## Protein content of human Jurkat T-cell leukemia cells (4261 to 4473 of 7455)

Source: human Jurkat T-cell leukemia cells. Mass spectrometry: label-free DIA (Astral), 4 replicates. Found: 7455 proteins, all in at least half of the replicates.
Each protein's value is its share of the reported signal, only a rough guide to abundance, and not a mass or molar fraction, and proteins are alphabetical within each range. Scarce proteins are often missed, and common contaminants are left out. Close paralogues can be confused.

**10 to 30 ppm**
gene,protein
AAK1,AP2-associated protein kinase 1
ABI3,ABI gene family member 3
ACADS,"Short-chain specific acyl-CoA dehydrogenase, mitochondrial"
ACBD6,Acyl-CoA-binding domain-containing protein 6
ACTR8,Actin-related protein 8
ADAR,Double-stranded RNA-specific adenosine deaminase
ANAPC4,Anaphase-promoting complex subunit 4
ARHGAP5,Rho GTPase-activating protein 5
ARIH2,E3 ubiquitin-protein ligase ARIH2
ARL6,ADP-ribosylation factor-like protein 6
ASRGL1,Isoaspartyl peptidase/L-asparaginase
ATP2A3,Sarcoplasmic/endoplasmic reticulum calcium ATPase 3
ATP2B1,Plasma membrane calcium-transporting ATPase 1
B4GALT1,"Beta-1,4-galactosyltransferase 1"
BAD,Bcl2-associated agonist of cell death
BLOC1S4,Biogenesis of lysosome-related organelles complex 1 subunit 4
BRD7,Bromodomain-containing protein 7
C1orf52,UPF0690 protein C1orf52
C2CD5,C2 domain-containing protein 5
C2orf69,Mitochondrial protein C2orf69
CALCOCO2,Calcium-binding and coiled-coil domain-containing protein 2
CAMKK2,Calcium/calmodulin-dependent protein kinase kinase 2
CARNMT1,Carnosine N-methyltransferase
CBR3,Carbonyl reductase [NADPH] 3
CCDC51,Mitochondrial potassium channel
CCDC97,Coiled-coil domain-containing protein 97
CCHCR1,Coiled-coil alpha-helical rod protein 1
CD151,CD151 antigen
CD58,Lymphocyte function-associated antigen 3
CDC16,Cell division cycle protein 16 homolog
CGN,Cingulin
CHKA,Choline kinase alpha
CHTF8,Chromosome transmission fidelity protein 8 homolog
CIAO2B,Cytosolic iron-sulfur assembly component 2B
CMC2,COX assembly mitochondrial protein 2 homolog
CNOT11,CCR4-NOT transcription complex subunit 11
CNOT7,CCR4-NOT transcription complex subunit 7
CNOT8,CCR4-NOT transcription complex subunit 8
COA1,Cytochrome c oxidase assembly factor 1 homolog
CORO1B,Coronin-1B
CRAT,Carnitine O-acetyltransferase
CUTA,Protein CutA
CUX1,Homeobox protein cut-like 1
CYBA,Cytochrome b-245 light chain
CYTH1,Cytohesin-1
DCP2,m7GpppN-mRNA hydrolase
DDX28,Probable ATP-dependent RNA helicase DDX28
DHX40,Probable ATP-dependent RNA helicase DHX40
DICER1,Endoribonuclease Dicer
DPH1,2-(3-amino-3-carboxypropyl)histidine synthase subunit 1
ECD,Protein ecdysoneless homolog
EEF1AKMT2,EEF1A lysine methyltransferase 2
EI24,Etoposide-induced protein 2.4 homolog
EMB,Embigin
ERAP2,Endoplasmic reticulum aminopeptidase 2
ERCC4,DNA repair endonuclease XPF
EXOC6,Exocyst complex component 6
FAM111A,Serine protease FAM111A
FAM91A1,Protein FAM91A1
FCHO1,F-BAR domain only protein 1
FCHSD2,F-BAR and double SH3 domains protein 2
FN1,Fibronectin
FOXJ3,Forkhead box protein J3
GARIN5B,Golgi-associated RAB2 interactor protein 5B
GARS1,Glycine--tRNA ligase
GAS2,Growth arrest-specific protein 2
GLE1,mRNA export factor GLE1
GMIP,GEM-interacting protein
GNAO1,Guanine nucleotide-binding protein G(o) subunit alpha
GPR89A/GPR89B,Golgi pH regulator A
GPS2,G protein pathway suppressor 2
GRM1,Metabotropic glutamate receptor 1
GTF3A,Transcription factor IIIA
GUF1,"Translation factor GUF1, mitochondrial"
HDHD2,Haloacid dehalogenase-like hydrolase domain-containing protein 2
HDHD3,Haloacid dehalogenase-like hydrolase domain-containing protein 3
HINT3,Adenosine 5'-monophosphoramidase HINT3
HJURP,Holliday junction recognition protein
HOMER1,Homer protein homolog 1
IFIT5,Interferon-induced protein with tetratricopeptide repeats 5
INO80E,INO80 complex subunit E
IRAK1,Interleukin-1 receptor-associated kinase 1
ISG20L2,Interferon-stimulated 20 kDa exonuclease-like 2
ITGAL,Integrin alpha-L
JAK3,Tyrosine-protein kinase JAK3
JAM3,Junctional adhesion molecule C
KANSL3,KAT8 regulatory NSL complex subunit 3
KDM3A,Lysine-specific demethylase 3A
KIF20A,Kinesin-like protein KIF20A
KNL1,Outer kinetochore KNL1 complex subunit KNL1
L3MBTL2,Lethal(3)malignant brain tumor-like protein 2
LNPK,Endoplasmic reticulum junction formation protein lunapark
LRP8,Low-density lipoprotein receptor-related protein 8
LYRM2,LYR motif-containing protein 2
MAFG,Transcription factor MafG
MAP3K4,Mitogen-activated protein kinase kinase kinase 4
MAP3K7,Mitogen-activated protein kinase kinase kinase 7
MBOAT1,Membrane-bound glycerophospholipid O-acyltransferase 1
MECP2,Methyl-CpG-binding protein 2
MED12,Mediator of RNA polymerase II transcription subunit 12
MED24,Mediator of RNA polymerase II transcription subunit 24
MFN2,Mitofusin-2
MGME1,Mitochondrial genome maintenance exonuclease 1
MICOS13,MICOS complex subunit MIC13
MINDY3,Ubiquitin carboxyl-terminal hydrolase MINDY-3
MKLN1,Muskelin
MON1B,Vacuolar fusion protein MON1 homolog B
MORF4L1,Mortality factor 4-like protein 1
MSTO1,Protein misato homolog 1
MTFP1,Mitochondrial fission process protein 1
MTMR2,"Phosphatidylinositol-3,5-bisphosphate 3-phosphatase MTMR2"
MTRES1,Mitochondrial transcription rescue factor 1
MTRF1,"Peptide chain release factor 1, mitochondrial"
MVP,Major vault protein
MYD88,Myeloid differentiation primary response protein MyD88
MYO1D,Unconventional myosin-Id
MYO9B,Unconventional myosin-IXb
NAP1L5,Nucleosome assembly protein 1-like 5
NCK2,Cytoplasmic protein NCK2
NDRG1,Protein NDRG1
NDUFAF7,"Protein arginine methyltransferase NDUFAF7, mitochondrial"
NFATC2,"Nuclear factor of activated T-cells, cytoplasmic 2"
NPTN,Neuroplastin
NSMCE4A,Non-structural maintenance of chromosomes element 4 homolog A
NTAQ1,Protein N-terminal glutamine amidohydrolase
OGA,Protein O-GlcNAcase
OR1L8,Olfactory receptor 1L8
OTUD4,OTU domain-containing protein 4
PDRG1,p53 and DNA damage-regulated protein 1
PHF2,Lysine-specific demethylase PHF2
PHF23,PHD finger protein 23
PIP4K2B,Phosphatidylinositol 5-phosphate 4-kinase type-2 beta
PIP5K1A/PIPSL,Phosphatidylinositol 4-phosphate 5-kinase type-1 alpha
PISD,"Phosphatidylserine decarboxylase proenzyme, mitochondrial"
PLBD2,Putative phospholipase B-like 2
PLEKHA7,Pleckstrin homology domain-containing family A member 7
PLS3,Plastin-3
POLM,DNA-directed DNA/RNA polymerase mu
PPIP5K2,Inositol hexakisphosphate and diphosphoinositol-pentakisphosphate kinase 2
PPM1B,Protein phosphatase 1B
PPOX,Protoporphyrinogen oxidase
PPP3CA,Protein phosphatase 3 catalytic subunit alpha
PPP4R3B,Serine/threonine-protein phosphatase 4 regulatory subunit 3B
PPT2,Lysosomal thioesterase PPT2
PRNP,Major prion protein
PSMG4,Proteasome assembly chaperone 4
Q6ZSR9,Uncharacterized protein FLJ45252
RABGEF1,Rab5 GDP/GTP exchange factor
RABL2A/RABL2B,Rab-like protein 2A
RAP1GAP,Rap1 GTPase-activating protein 1
RASA2,Ras GTPase-activating protein 2
REPIN1,DNA-binding protein REPIN1
RETREG3,Reticulophagy regulator 3
RETSAT,"All-trans-retinol 13,14-reductase"
RHOT1,Mitochondrial Rho GTPase 1
RICTOR,Rapamycin-insensitive companion of mTOR
RIOK2,Serine/threonine-protein kinase RIO2
RNASEH1,Ribonuclease H1
RPAP2,Putative RNA polymerase II subunit B1 CTD phosphatase RPAP2
RSF1,Remodeling and spacing factor 1
SETD2,Histone-lysine N-methyltransferase SETD2
SHC1,SHC-transforming protein 1
SHCBP1,SHC SH2 domain-binding protein 1
SIPA1L2,Signal-induced proliferation-associated 1-like protein 2
SIRT2,NAD-dependent protein deacetylase sirtuin-2
SKIC2,Superkiller complex protein 2
SLC19A1,Reduced folate transporter
SLC7A6OS,Probable RNA polymerase II nuclear localization protein SLC7A6OS
SLFN5,Schlafen family member 5
SMG6,Telomerase-binding protein EST1A
SMG8,Nonsense-mediated mRNA decay factor SMG8
SMYD2,N-lysine methyltransferase SMYD2
SORT1,Sortilin
SPAST,Spastin
SRC,Proto-oncogene tyrosine-protein kinase Src
SRGAP2,SLIT-ROBO Rho GTPase-activating protein 2
SSR3,Translocon-associated protein subunit gamma
STAM2,Signal transducing adapter molecule 2
STK38L,Serine/threonine-protein kinase 38-like
SVIL,Supervillin
SYNE2,Nesprin-2
TAF1,Transcription initiation factor TFIID subunit 1
TAF6,Transcription initiation factor TFIID subunit 6
TAF7,Transcription initiation factor TFIID subunit 7
TAF9,Transcription initiation factor TFIID subunit 9
TAMM41,"Phosphatidate cytidylyltransferase, mitochondrial"
TATDN3,Deoxyribonuclease TATDN3
TFAP4,Transcription factor AP-4
THAP11,THAP domain-containing protein 11
TLE4/TLE1,Transducin-like enhancer protein 4
TRIM24,Transcription intermediary factor 1-alpha
TRIM27,Zinc finger protein RFP
TTC5,Tetratricopeptide repeat protein 5
TUBB2B,Tubulin beta-2B chain
TUBGCP6,Gamma-tubulin complex component 6
UBAC1,Ubiquitin-associated domain-containing protein 1
UBE2J1,Ubiquitin-conjugating enzyme E2 J1
UBR2,E3 ubiquitin-protein ligase UBR2
UFSP2,Ufm1-specific protease 2
USP25,Ubiquitin carboxyl-terminal hydrolase 25
VANGL1,Vang-like protein 1
VAV3,Guanine nucleotide exchange factor VAV3
VCPIP1,Deubiquitinating protein VCPIP1
VPS28,Vacuolar protein sorting-associated protein 28 homolog
VPS37B,Vacuolar protein sorting-associated protein 37B
VPS50,Syndetin
WDCP,WD repeat and coiled-coil-containing protein
WDFY1,WD repeat and FYVE domain-containing protein 1
WRN,Bifunctional 3'-5' exonuclease/ATP-dependent helicase WRN
ZFAND1,AN1-type zinc finger protein 1
ZNF24,Zinc finger protein 24
ZNF384,Zinc finger protein 384
ZNF706,Zinc finger protein 706